S1 RNA binding domain protein (PSPTO_0327), Pseudomonas syringae

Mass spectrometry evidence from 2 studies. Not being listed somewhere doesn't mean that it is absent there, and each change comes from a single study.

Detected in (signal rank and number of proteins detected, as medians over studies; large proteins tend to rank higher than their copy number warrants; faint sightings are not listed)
cultured cells: #1100 of 3100 (1 study)
leaf (Arabidopsis thaliana with Pseudomonas syringae): #2900 of 5400 (1 study)

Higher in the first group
Pseudomonas syringae pv. tomato DC3000 cells grown in KB medium | evolved strains after long-term serial passaging vs ancestral strain | 1.5-fold (n=3)